**ddx19b – RNA helicase in Danio rerio**

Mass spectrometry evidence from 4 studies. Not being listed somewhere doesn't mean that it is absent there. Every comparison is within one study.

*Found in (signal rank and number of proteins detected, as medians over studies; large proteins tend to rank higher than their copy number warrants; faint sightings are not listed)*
PAC2 cells [no. 900 of 6400 (1 study)]
embryo [no. 540 of 1500 (1 study)]
liver [no. 1700 of 5200 (1 study)]
sperm [no. 2500 of 4700 (1 study)]